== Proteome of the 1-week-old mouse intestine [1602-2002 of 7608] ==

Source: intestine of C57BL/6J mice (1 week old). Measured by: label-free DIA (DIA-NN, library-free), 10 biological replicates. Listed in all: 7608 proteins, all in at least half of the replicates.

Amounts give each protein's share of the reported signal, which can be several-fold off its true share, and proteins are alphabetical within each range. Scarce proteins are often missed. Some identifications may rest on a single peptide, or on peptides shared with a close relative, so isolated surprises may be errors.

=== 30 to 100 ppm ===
4930447F04Rik (RIKEN cDNA 4930447F04 gene) [A2AFR2]; 9530053A07Rik (RIKEN cDNA 9530053A07 gene) [E9PVG8]; Aco1 (Cytoplasmic aconitate hydratase) [P28271]; Actr1a (Alpha-centractin) [P61164]; Ada (Adenosine deaminase) [P03958]; Add1 (Alpha-adducin) [Q9QYC0]; Add3 (Gamma-adducin) [Q9QYB5]; Adi1 (Acireductone dioxygenase) [Q99JT9]; Adrm1 (Proteasomal ubiquitin receptor ADRM1) [Q9JKV1]; Afdn (Afadin) [Q9QZQ1]; Agfg1 (Arf-GAP domain and FG repeat-containing protein 1) [Q8K2K6]; Agpat3 (1-acyl-sn-glycerol-3-phosphate acyltransferase gamma) [Q9D517]; Ahsa1 (Activator of 90 kDa heat shock protein ATPase homolog 1) [Q8BK64]; Aif1 (Allograft inflammatory factor 1) [O70200]; Akap8 (A-kinase anchor protein 8) [Q9DBR0]; Akr1b1 (Aldo-keto reductase family 1 member B1) [P45376]; Anapc13 (Anaphase-promoting complex subunit 13) [Q8R034]; Ap1m2 (AP-1 complex subunit mu-2) [Q9WVP1]; Ap1s1 (AP-1 complex subunit sigma-1A) [P61967]; Ap2a2 (AP-2 complex subunit alpha-2) [P17427]; Ap2m1 (AP-2 complex subunit mu) [P84091]; Apob (Apolipoprotein B-100) [E9Q414].
Apoo (MICOS complex subunit Mic26) [Q9DCZ4]; Arfip1 (Arfaptin-1) [G5E8V9]; Arhgef7 (Rho guanine nucleotide exchange factor 7) [Q9ES28]; Asah1 (Acid ceramidase) [Q9WV54]; Asph (Aspartyl/asparaginyl beta-hydroxylase) [Q8BSY0]; Asxl1 (Polycomb group protein ASXL1) [P59598]; Atic (Bifunctional purine biosynthesis protein ATIC) [Q9CWJ9]; Bad (Bcl2-associated agonist of cell death) [Q61337]; Bag2 (BAG family molecular chaperone regulator 2) [Q91YN9]; Baz1b (Tyrosine-protein kinase BAZ1B) [Q9Z277]; Bbs1 (BBSome complex member BBS1) [Q3V3N7]; Bet1 (BET1 homolog) [O35623]; Bnip1 (Vesicle transport protein SEC20) [Q6QD59]; Bola2 (BolA-like protein 2) [Q8BGS2]; Bpifb1 (BPI fold-containing family B member 1) [Q61114]; Brd4 (Bromodomain-containing protein 4) [Q9ESU6]; Bst1 (ADP-ribosyl cyclase/cyclic ADP-ribose hydrolase 2) [Q64277]; Bzw1 (eIF5-mimic protein 2) [Q9CQC6]; C1d (Nuclear nucleic acid-binding protein C1D) [O35473]; Ca1 (Carbonic anhydrase 1) [P13634]; Cacna2d1 (Voltage-dependent calcium channel subunit alpha-2/delta-1) [O08532]; Cacybp (Calcyclin-binding protein) [Q9CXW3].
Calb2 (Calretinin) [Q08331]; Camk1 (Calcium/calmodulin-dependent protein kinase type 1) [Q91YS8]; Camk2d (Calcium/calmodulin-dependent protein kinase type II subunit delta) [Q6PHZ2]; Cand1 (Cullin-associated NEDD8-dissociated protein 1) [Q6ZQ38]; Ccar1 (Cell division cycle and apoptosis regulator protein 1) [Q8CH18]; Ccdc124 (Coiled-coil domain-containing protein 124) [Q9D8X2]; Ccdc190 (Coiled-coil domain-containing protein 190) [Q3URK1]; Ccdc43 (Coiled-coil domain-containing protein 43) [Q9CR29]; Ccdc6 (Coiled-coil domain-containing protein 6) [D3YZP9]; Ccdc90b (Coiled-coil domain-containing protein 90B, mitochondrial) [Q8C3X2]; Cd2bp2 (CD2 antigen cytoplasmic tail-binding protein 2) [Q9CWK3]; Cdipt (CDP-diacylglycerol--inositol 3-phosphatidyltransferase) [Q8VDP6]; Cdk2ap1 (Cyclin-dependent kinase 2-associated protein 1) [O35207]; Cdk5rap3 (CDK5 regulatory subunit-associated protein 3) [Q99LM2]; Cela2a (Chymotrypsin-like elastase family member 2A) [P05208]; Cert1 (Ceramide transfer protein) [Q9EQG9]; Ces2f (Carboxylic ester hydrolase) [Q08ED5]; Chchd7 (Coiled-coil-helix-coiled-coil-helix domain-containing protein 7) [Q8K2Q5]; Cherp (Calcium homeostasis endoplasmic reticulum protein) [Q8CGZ0]; Chga (Chromogranin-A) [P26339]; Chgb (Secretogranin-1) [P16014]; Chid1 (Chitinase domain-containing protein 1) [Q922Q9].
Chmp2a (Charged multivesicular body protein 2a) [Q9DB34]; Ciapin1 (Anamorsin) [Q8WTY4]; Clca4b (Chloride channel accessory 4B) [Q3UW98]; Cldn7 (Claudin-7) [Q9Z261]; Clns1a (Methylosome subunit pICln) [Q61189]; Cmbl (Carboxymethylenebutenolidase homolog) [Q8R1G2]; Cnot3 (CCR4-NOT transcription complex subunit 3) [Q8K0V4]; Cntnap2 (Contactin-associated protein-like 2) [Q9CPW0]; COA4 (Cytochrome c oxidase assembly factor 4 homolog, mitochondrial) [Q8BT51]; Cobll1 (Cordon-bleu protein-like 1) [Q3UMF0]; Col18a1 (Collagen alpha-1(XVIII) chain) [P39061]; Col6a3 (Collagen, type VI, alpha 3) [E9PWQ3]; Cope (Coatomer subunit epsilon) [O89079]; Cops8 (COP9 signalosome complex subunit 8) [Q8VBV7]; Copz1 (Coatomer subunit zeta-1) [P61924]; Cpe (Carboxypeptidase E) [Q00493]; Cpped1 (Serine/threonine-protein phosphatase CPPED1) [Q8BFS6]; Cracd (Capping protein-inhibiting regulator of actin dynamics) [Q5PR69]; Creg1 (Protein CREG1) [O88668]; Cse1l (Exportin-2) [Q9ERK4]; Csn1s2b (Alpha-S2-casein-like B) [P02664]; Csn3 (Kappa-casein) [P06796].
Csnk2b (Casein kinase II subunit beta) [P67871]; Csrp3 (Cysteine and glycine-rich protein 3) [P50462]; Ctnnbl1 (Beta-catenin-like protein 1) [Q9CWL8]; Cwc15 (Spliceosome-associated protein CWC15 homolog) [Q9JHS9]; Cygb (Cytoglobin) [Q9CX80]; Cyp3a13 (Cytochrome P450 3A13) [Q64464]; Dctn1 (Dynactin subunit 1) [O08788]; Ddb1 (DNA damage-binding protein 1) [Q3U1J4]; Ddi2 (Protein DDI1 homolog 2) [A2ADY9]; Ddx1 (ATP-dependent RNA helicase DDX1) [Q91VR5]; Dhrs11 (Dehydrogenase/reductase SDR family member 11) [Q3U0B3]; Dlgap4 (Disks large-associated protein 4) [B1AZP2]; Dnajc9 (DnaJ homolog subfamily C member 9) [Q91WN1]; Dpysl3 (Dihydropyrimidinase-related protein 3) [Q62188]; Dync1i2 (Cytoplasmic dynein 1 intermediate chain 2) [O88487]; Ear6 (Ear6 protein) [Q923L7]; Eci1 (Enoyl-CoA delta isomerase 1, mitochondrial) [P42125]; Eci2 (Enoyl-CoA delta isomerase 2) [Q9WUR2]; Eif1a (Eukaryotic translation initiation factor 1A) [Q60872]; Eif2s1 (Eukaryotic translation initiation factor 2 subunit 1) [Q6ZWX6]; Eif2s3x (Eukaryotic translation initiation factor 2 subunit 3, X-linked) [Q9Z0N1]; Eif3b (Eukaryotic translation initiation factor 3 subunit B) [Q8JZQ9].
Eif3c (Eukaryotic translation initiation factor 3 subunit C) [Q8R1B4]; Eif3f (Eukaryotic translation initiation factor 3 subunit F) [Q9DCH4]; Eif4a3 (Eukaryotic initiation factor 4A-III) [Q91VC3]; Emc7 (Endoplasmic reticulum membrane protein complex subunit 7) [Q9EP72]; Enah (Protein enabled homolog) [Q03173]; Eps15 (Epidermal growth factor receptor substrate 15) [P42567]; Erap1 (Endoplasmic reticulum aminopeptidase 1) [Q9EQH2]; F2 (Prothrombin) [P19221]; Fam114a2 (Protein FAM114A2) [Q8VE88]; Fam177a1 (Protein FAM177A1) [Q8BR63]; Fam193b (Protein FAM193B) [Q3U2K0]; Fam241b (Protein FAM241B) [Q9D882]; Fam3d (Protein FAM3D) [P97805]; Fam98c (Family with sequence similarity 98, member C) [E9PYD1]; Fbl (rRNA 2'-O-methyltransferase fibrillarin) [P35550]; Fblim1 (Filamin-binding LIM protein 1) [Q71FD7]; Fbll1 (RNA 2'-O-methyltransferase FBLL1) [Q80WS3]; Fbln5 (Fibulin-5) [Q9WVH9]; Fbn1 (Fibrillin-1) [Q61554]; Fbxo40 (F-box only protein 40) [P62932]; Fen1 (Flap endonuclease 1) [P39749]; Fetub (Fetuin-B) [Q9QXC1].
Fhl3 (Four and a half LIM domains protein 3) [Q9R059]; Fip1l1 (Pre-mRNA 3'-end-processing factor FIP1) [Q9D824]; Fkbp15 (FK506-binding protein 15) [Q6P9Q6]; Fkbp4 (Peptidyl-prolyl cis-trans isomerase FKBP4) [P30416]; Flnc (Filamin-C) [Q8VHX6]; Frmd5 (FERM domain-containing protein 5) [Q6P5H6]; Fuom (Fucose mutarotase) [Q8R2K1]; Fxyd1 (Phospholemman) [Q9Z239]; Gadd45gip1 (Large ribosomal subunit protein mL64) [Q9CR59]; Galk2 (N-acetylgalactosamine kinase) [Q68FH4]; Galm (Galactose mutarotase) [Q8K157]; Gatad2a (Transcriptional repressor p66 alpha) [Q8CHY6]; Gatd3 (Glutamine amidotransferase-like class 1 domain-containing protein 3, mitochondrial) [Q9D172]; Gbp5 (Guanylate-binding protein 5) [Q8CFB4]; Gcg (Pro-glucagon) [P55095]; Get3 (ATPase GET3) [O54984]; Gfpt1 (Glutamine--fructose-6-phosphate aminotransferase [isomerizing] 1) [P47856]; Ggt5 (Glutathione hydrolase 5 proenzyme) [Q9Z2A9]; Gk (Glycerol kinase) [Q64516]; Gm1123 (CAR-like soluble protein) [Q1RME4]; Gmppb (Mannose-1-phosphate guanylyltransferase catalytic subunit beta) [Q8BTZ7]; Golga5 (Golgin subfamily A member 5) [Q9QYE6].
Got1 (Aspartate aminotransferase, cytoplasmic) [P05201]; Gphn (Gephyrin) [Q8BUV3]; Gpt (Alanine aminotransferase 1) [Q8QZR5]; Gpx3 (Glutathione peroxidase 3) [P46412]; Gsr (Glutathione reductase, mitochondrial) [P47791]; Gtf2a1 (Transcription initiation factor IIA subunit 1) [Q99PM3]; Gtf2f2 (General transcription factor IIF subunit 2) [Q8R0A0]; Gtse1 (G2 and S phase-expressed protein 1) [Q8R080]; Gucy2c (Guanylyl cyclase C) [Q3UWA6]; H2-T3 (H-2 class I histocompatibility antigen, TLA(B) alpha chain) [P14432]; Hcfc1 (Host cell factor 1) [Q61191]; Hcls1 (Hematopoietic lineage cell-specific protein) [P49710]; Hdgfl2 (Hepatoma-derived growth factor-related protein 2) [Q3UMU9]; Hdgfl3 (Hepatoma-derived growth factor-related protein 3) [Q9JMG7]; Heph (Hephaestin) [Q9Z0Z4]; Hibadh (3-hydroxyisobutyrate dehydrogenase, mitochondrial) [Q99L13]; Hic2 (Hypermethylated in cancer 2 protein) [Q9JLZ6]; Hkdc1 (Hexokinase HKDC1) [Q91W97]; Hm13 (Signal peptide peptidase) [Q9D8V0]; Hmgcl (Hydroxymethylglutaryl-CoA lyase, mitochondrial) [P38060]; Hnrnph3 (Heterogeneous nuclear ribonucleoprotein H3) [D3Z3N4]; Hras (GTPase HRas) [Q61411].
Hscb (Iron-sulfur cluster co-chaperone protein HscB) [Q8K3A0]; Hsd17b10 (3-hydroxyacyl-CoA dehydrogenase type-2) [O08756]; Hsd17b12 (Very-long-chain 3-oxoacyl-CoA reductase) [O70503]; Hspa2 (Heat shock-related 70 kDa protein 2) [P17156]; Hspb8 (Heat shock protein beta-8) [Q9JK92]; Iah1 (Isoamyl acetate-hydrolyzing esterase 1 homolog) [Q9DB29]; Icam2 (Intercellular adhesion molecule 2) [P35330]; Idh3b (Isocitrate dehydrogenase) [Q91VA7]; Ifit1 (Antiviral innate immune response effector IFIT1) [Q64282]; Ilf3 (Interleukin enhancer-binding factor 3) [Q9Z1X4]; Ipo5 (Importin-5) [Q8BKC5]; Isca2 (Iron-sulfur cluster assembly 2 homolog, mitochondrial) [Q9DCB8]; Isg15 (Ubiquitin-like protein ISG15) [Q64339]; Ist1 (IST1 homolog) [Q9CX00]; Itga6 (Integrin alpha-6) [Q61739]; Itgav (Integrin alpha-V) [P43406]; Itpa (Inosine triphosphate pyrophosphatase) [Q9D892]; Itpr3 (Inositol 1,4,5-trisphosphate-gated calcium channel ITPR3) [P70227]; Iws1 (Protein IWS1 homolog) [Q8C1D8]; Kars1 (Lysine--tRNA ligase) [Q99MN1]; Kctd12 (BTB/POZ domain-containing protein KCTD12) [Q6WVG3]; Kiaa1671 (Uncharacterized protein KIAA1671) [Q8BRV5].
Klc2 (Kinesin light chain 2) [O88448]; Krt2 (Keratin, type II cytoskeletal 2 epidermal) [Q3TTY5]; L1cam (Neural cell adhesion molecule L1) [P11627]; Larp1 (La-related protein 1) [Q6ZQ58]; Lemd2 (LEM domain-containing protein 2) [Q6DVA0]; Letm1 (Mitochondrial proton/calcium exchanger protein) [Q9Z2I0]; Lpcat3 (Lysophospholipid acyltransferase 5) [Q91V01]; Lrp1 (Prolow-density lipoprotein receptor-related protein 1) [Q91ZX7]; Lrpprc (Leucine-rich PPR motif-containing protein, mitochondrial) [Q6PB66]; Lrrc47 (Leucine-rich repeat-containing protein 47) [Q505F5]; Luc7l (Putative RNA-binding protein Luc7-like 1) [Q9CYI4]; Macf1 (Microtubule-actin cross-linking factor 1, isoforms 1/2/3/4) [Q9QXZ0]; Mansc4 (MANSC domain-containing protein 4) [Q3UU94]; Map1b (Microtubule-associated protein 1B) [P14873]; Map1lc3b (Microtubule-associated protein 1 light chain 3 beta) [Q9CQV6]; Map2k1 (Dual specificity mitogen-activated protein kinase kinase 1) [P31938]; Map3k12 (Mitogen-activated protein kinase kinase kinase 12) [Q60700]; Mapt (Microtubule-associated protein tau) [P10637]; Mavs (Mitochondrial antiviral-signaling protein) [Q8VCF0]; Mbd3 (Methyl-CpG-binding domain protein 3) [Q9Z2D8]; Mcrip1 (Mapk-regulated corepressor-interacting protein 1) [Q3UGS4]; Metap2 (Methionine aminopeptidase 2) [O08663].
Mfap2 (Microfibrillar-associated protein 2) [P55002]; Mia3 (Transport and Golgi organization protein 1 homolog) [Q8BI84]; Micos10 (MICOS complex subunit Mic10) [Q7TNS2]; Micos13 (MICOS complex subunit MIC13) [Q8R404]; Mki67 (Proliferation marker protein Ki-67) [E9PVX6]; Mpdu1 (Mannose-P-dolichol utilization defect 1 protein) [Q9R0Q9]; Mrpl53 (Large ribosomal subunit protein mL53) [Q9D1H8]; Mrps6 (Small ribosomal subunit protein bS6m) [P58064]; Msl1 (Male-specific lethal 1 homolog) [Q6PDM1]; Mt2 (Metallothionein-2) [P02798]; Mtch2 (Mitochondrial carrier homolog 2) [Q791V5]; Mtco1 (Cytochrome c oxidase subunit 1) [P00397]; Mug1 (Murinoglobulin-1) [P28665]; Myadm (Myeloid-associated differentiation marker) [O35682]; Myef2 (Myelin expression factor 2) [Q8C854]; Mylk3 (Myosin light chain kinase 3) [Q3UIZ8]; Ndrg3 (Protein NDRG3) [Q9QYF9]; Ndufaf2 (NADH dehydrogenase [ubiquinone] 1 alpha subcomplex assembly factor 2) [Q59J78]; Nes (Nestin) [Q6P5H2]; Nhp2 (H/ACA ribonucleoprotein complex subunit 2) [Q9CRB2]; Nol4l (Nucleolar protein 4-like) [Q6DIB4]; Nop16 (Nucleolar protein 16) [Q9CPT5].
Nox3 (NADPH oxidase 3) [Q672J9]; Npm3 (Nucleoplasmin-3) [Q9CPP0]; Nradd (Death domain-containing membrane protein NRADD) [Q8CJ26]; Nudt16 (U8 snoRNA-decapping enzyme) [Q6P3D0]; Nudt5 (ADP-sugar pyrophosphatase) [Q9JKX6]; Numb (Protein numb homolog) [Q9QZS3]; Nup50 (Nuclear pore complex protein Nup50) [Q9JIH2]; Nup58 (Nucleoporin p58/p45) [Q8R332]; Nup62 (Nuclear pore glycoprotein p62) [Q63850]; Ola1 (Obg-like ATPase 1) [Q9CZ30]; Pafah1b1 (Platelet-activating factor acetylhydrolase IB subunit beta) [P63005]; Pak1 (Serine/threonine-protein kinase PAK 1) [O88643]; Pakap (PALM2-AKAP2 fusion protein) [O54931]; Palm (Paralemmin-1) [Q9Z0P4]; Parva (Alpha-parvin) [Q9EPC1]; Pcdh1 (Protocadherin 1) [Q8CFX3]; Pcsk1n (ProSAAS) [Q9QXV0]; Pcsk5 (Proprotein convertase subtilisin/kexin type 5) [Q04592]; Pdgfc (Platelet-derived growth factor C) [Q8CI19]; Pdlim2 (PDZ and LIM domain protein 2) [Q8R1G6]; Pdlim4 (PDZ and LIM domain protein 4) [P70271]; Pdzd11 (PDZ domain-containing protein 11) [Q9CZG9].
Pex5 (Peroxisomal targeting signal 1 receptor) [O09012]; Pfkfb2 (6-phosphofructo-2-kinase/fructose-2,6-bisphosphatase 2) [P70265]; Pgm1 (Phosphoglucomutase-1) [Q9D0F9]; Phf5a (PHD finger-like domain-containing protein 5A) [P83870]; Picalm (Phosphatidylinositol-binding clathrin assembly protein) [Q7M6Y3]; Pin1rt1 (Peptidyl-prolyl cis-trans isomerase) [Q3ULQ2]; Pin4 (Peptidyl-prolyl cis-trans isomerase NIMA-interacting 4) [Q9CWW6]; Pla2g12b (Group XIIB secretory phospholipase A2-like protein) [Q99P27]; Plekha7 (Pleckstrin homology domain-containing family A member 7) [Q3UIL6]; Pof1b (Protein POF1B) [Q8K4L4]; Ppfibp1 (Liprin-beta-1) [Q8C8U0]; Ppih (Peptidyl-prolyl cis-trans isomerase H) [Q9D868]; Ppp1r14a (Protein phosphatase 1 regulatory subunit 14A) [Q91VC7]; Ppp1r9b (Neurabin-2) [Q6R891]; Ppp3ca (Protein phosphatase 3 catalytic subunit alpha) [P63328]; Ppt2 (Lysosomal thioesterase PPT2) [O35448]; Prg2 (Bone marrow proteoglycan) [Q61878]; Prpf19 (Pre-mRNA-processing factor 19) [Q99KP6]; Prpf3 (U4/U6 small nuclear ribonucleoprotein Prp3) [Q922U1]; Prss3 (Protease, serine 3) [Q792Z0]; Prxl2b (Prostamide/prostaglandin F synthase) [Q9DB60]; Psmb3 (Proteasome subunit beta type-3) [Q9R1P1].
Psmb4 (Proteasome subunit beta type-4) [P99026]; Psmc2 (26S proteasome regulatory subunit 7) [P46471]; Psmc5 (26S proteasome regulatory subunit 8) [P62196]; Psmd13 (26S proteasome non-ATPase regulatory subunit 13) [Q9WVJ2]; Psmd8 (26S proteasome non-ATPase regulatory subunit 8) [Q9CX56]; Ptbp3 (Polypyrimidine tract-binding protein 3) [Q8BHD7]; Ptk2 (Focal adhesion kinase 1) [P34152]; Ptprs (Receptor-type tyrosine-protein phosphatase S) [B0V2N1]; Pym1 (Partner of Y14 and mago) [Q8CHP5]; QNG1 (Queuosine 5'-phosphate N-glycosylase/hydrolase) [G3X8U3]; Rab11fip3 (Rab11 family-interacting protein 3) [Q8CHD8]; Rab11fip5 (Rab11 family-interacting protein 5) [Q8R361]; Rabep1 (Rab GTPase-binding effector protein 1) [O35551]; Rad21 (Double-strand-break repair protein rad21 homolog) [Q61550]; Rad23a (UV excision repair protein RAD23 homolog A) [P54726]; Rars1 (Arginine--tRNA ligase, cytoplasmic) [Q9D0I9]; Rbm10 (RNA-binding protein 10) [Q99KG3]; Rbm12 (RNA-binding protein 12) [Q8R4X3]; Rbm17 (Splicing factor 45) [Q8JZX4]; Rcn2 (Reticulocalbin-2) [Q8BP92]; Rer1 (Protein RER1) [Q9CQU3]; Rnf20 (E3 ubiquitin-protein ligase BRE1A) [Q5DTM8].
Rpa3 (Replication protein A 14 kDa subunit) [Q9CQ71]; Rpl39 (Large ribosomal subunit protein eL39) [P62892]; Rras (Ras-related protein R-Ras) [P10833]; Rtcb (RNA-splicing ligase RtcB homolog) [Q99LF4]; Rwdd4 (RWD domain-containing protein 4) [Q9CPR1]; S100a4 (Protein S100-A4) [P07091]; Sae1 (SUMO-activating enzyme subunit 1) [Q9R1T2]; Samm50 (Sorting and assembly machinery component 50 homolog) [Q8BGH2]; Scfd1 (Sec1 family domain-containing protein 1) [Q8BRF7]; Sco1 (Protein SCO1 homolog, mitochondrial) [Q5SUC9]; Sdf2l1 (Stromal cell-derived factor 2-like protein 1) [Q9ESP1]; Sdhc (Succinate dehydrogenase cytochrome b560 subunit, mitochondrial) [Q9CZB0]; Sdhd (Succinate dehydrogenase [ubiquinone] cytochrome b small subunit, mitochondrial) [Q9CXV1]; Sec13 (Protein SEC13 homolog) [Q9D1M0]; Sec24d (Sec24-related gene family, member D (S. cerevisiae)) [Q6NXL1]; Sephs1 (Selenide, water dikinase 1) [Q8BH69]; Septin2 (Septin-2) [P42208]; Serpina3n (Serine protease inhibitor A3N) [Q91WP6]; Serpinb9 (Leukocyte elastase inhibitor) [O08797]; Shmt1 (Serine hydroxymethyltransferase, cytosolic) [P50431]; Shtn1 (Shootin-1) [Q8K2Q9]; Slc25a1 (Tricarboxylate transport protein, mitochondrial) [Q8JZU2].
Slc25a15 (Mitochondrial ornithine transporter 1) [Q9WVD5]; Slc27a4 (Long-chain fatty acid transport protein 4) [Q91VE0]; Slc3a1 (Amino acid transporter heavy chain SLC3A1) [Q91WV7]; Slc51b (Organic solute transporter subunit beta) [Q80WK2]; Slc7a8 (Large neutral amino acids transporter small subunit 2) [Q9QXW9]; Slk (STE20-like serine/threonine-protein kinase) [O54988]; Smc2 (Structural maintenance of chromosomes protein 2) [Q8CG48]; Smim20 (Small integral membrane protein 20) [D3Z7Q2]; Smpdl3a (Cyclic GMP-AMP phosphodiesterase SMPDL3A) [P70158]; Snapin (SNARE-associated protein Snapin) [Q9Z266]; Sorbs2 (Sorbin and SH3 domain-containing protein 2) [Q3UTJ2]; Spag9 (C-Jun-amino-terminal kinase-interacting protein 4) [Q58A65]; Spint1 (Kunitz-type protease inhibitor 1) [Q9R097]; Sra1 (Steroid receptor RNA activator 1) [Q80VJ2]; Srsf4 (Serine/arginine-rich splicing factor 4) [Q8VE97]; Srxn1 (Sulfiredoxin-1) [Q9D975]; Ssr4 (Translocon-associated protein subunit delta) [Q62186]; Ssu72 (RNA polymerase II subunit A C-terminal domain phosphatase SSU72) [Q9CY97]; Stim1 (Stromal interaction molecule 1) [P70302]; Sumo3 (Small ubiquitin-related modifier 3) [Q9Z172]; Supt6h (Transcription elongation factor SPT6) [Q62383]; Susd2 (Sushi domain-containing protein 2) [Q9DBX3].
Svil (Supervillin) [Q8K4L3]; Swi5 (DNA repair protein SWI5 homolog) [Q8K3D3]; Syap1 (Synapse-associated protein 1) [Q9D5V6]; Synpo (Synaptopodin) [Q8CC35]; Taf15 (TAF15 RNA polymerase II, TATA box binding protein (TBP)-associated factor) [Q8BQ46]; Tax1bp3 (Tax1-binding protein 3) [Q9DBG9]; Tbc1d13 (TBC1 domain family member 13) [Q8R3D1]; Tcof1 (Treacle protein) [O08784]; Tecr (Very-long-chain enoyl-CoA reductase) [Q9CY27]; Tgfbi (Transforming growth factor-beta-induced protein ig-h3) [P82198]; Thumpd1 (THUMP domain-containing protein 1) [Q99J36]; Thy1 (Thy-1 membrane glycoprotein) [P01831]; Thyn1 (Thymocyte nuclear protein 1) [Q91YJ3]; Tiam1 (Rho guanine nucleotide exchange factor TIAM1) [Q60610]; Tm9sf2 (Transmembrane 9 superfamily member 2) [P58021]; Tm9sf3 (Transmembrane 9 superfamily member 3) [Q9ET30]; Tmed5 (Transmembrane emp24 domain-containing protein 5) [Q9CXE7]; Tmem119 (Transmembrane protein 119) [Q8R138]; Tmx1 (Thioredoxin-related transmembrane protein 1) [Q8VBT0]; Tnc (Tenascin) [Q80YX1]; Tns1 (Tensin-1) [E9Q0S6]; Tppp (Tubulin polymerization-promoting protein) [Q7TQD2].
Tra2b (Transformer-2 protein homolog beta) [P62996]; Trap1 (Heat shock protein 75 kDa, mitochondrial) [Q9CQN1]; Triap1 (TP53-regulated inhibitor of apoptosis 1) [Q9D8Z2]; Trip11 (Thyroid hormone receptor interactor 11) [E9Q512]; Triqk (Triple QxxK/R motif-containing protein) [B2B9E1]; Tspan13 (Tetraspanin-13) [Q9D8C2]; Tsr2 (Pre-rRNA-processing protein TSR2 homolog) [Q8C8T8]; Ttc1 (Tetratricopeptide repeat protein 1) [Q91Z38]; Txn2 (Thioredoxin, mitochondrial) [P97493]; Uaca (Uveal autoantigen with coiled-coil domains and ankyrin repeats) [Q8CGB3]; Ube2r2 (Ubiquitin-conjugating enzyme E2 R2) [Q6ZWZ2]; Ube2z (Ubiquitin-conjugating enzyme E2 Z) [Q3UE37]; Ubqln4 (Ubiquilin-4) [Q99NB8]; Ufc1 (Ubiquitin-fold modifier-conjugating enzyme 1) [Q9CR09]; Ugp2 (UTP--glucose-1-phosphate uridylyltransferase) [Q91ZJ5]; Ugt1a7 (UDP-glucuronosyltransferase 1A7) [Q6ZQM8]; Ugt2b1 (UDP-glucuronosyltransferase) [Q8R084]; Usp14 (Ubiquitin carboxyl-terminal hydrolase 14) [Q9JMA1]; Vps29 (Vacuolar protein sorting-associated protein 29) [Q9QZ88]; Vrk2 (Serine/threonine-protein kinase VRK2) [Q8BN21]; Vwa5a (von Willebrand factor A domain-containing protein 5A) [Q99KC8]; Wars1 (Tryptophan--tRNA ligase, cytoplasmic) [P32921].
Wbp2 (WW domain-binding protein 2) [P97765]; Xdh (Xanthine dehydrogenase/oxidase) [Q00519]; Zc3h15 (Zinc finger CCCH domain-containing protein 15) [Q3TIV5]; Zfand6 (AN1-type zinc finger protein 6) [Q9DCH6]; Zranb2 (Zinc finger Ran-binding domain-containing protein 2) [Q9R020].